**Rattus norvegicus Vps37b (VPS37B subunit of ESCRT-I)**

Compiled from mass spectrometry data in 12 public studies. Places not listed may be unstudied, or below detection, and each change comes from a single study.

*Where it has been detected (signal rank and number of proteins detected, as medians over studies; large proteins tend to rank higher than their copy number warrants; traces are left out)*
  cerebral cortex — #1200 of 3900 (1 study)
  cerebellum molecular layer — #2900 of 5100 (1 study)
  hippocampus — #4100 of 8000 (3 studies, 2900 to 5200)
  cortical neurons — #3200 of 4700 (1 study)
  cerebellar white matter — #3300 of 4900 (1 study)
  primitive heart tube — #4100 of 7100 (1 study)
  neurointermediate lobe of pituitary — #4900 of 7800 (1 study)
  heart primordium — #4800 of 7200 (1 study)
  heart — #4700 of 6700 (1 study)

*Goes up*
  membrane-enriched fraction of rat L6 myoblast cell line differentiated into myotubes | 3 days of differentiation vs undifferentiated myoblasts | 1.3x (n=3)
  membrane-enriched fraction of rat L6 myoblast cell line differentiated into myotubes | 7-day myotubes vs undifferentiated myoblasts | 1.5x (n=3)

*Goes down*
  colonic epithelial cells isolated from male Wistar Munich rats | bile acid diet (1% w/w, 10 days) vs control diet | 1.4x (n=5)
  lung tissue of rats | 24 h after oleic acid vs before treatment | 1.7x (n=3)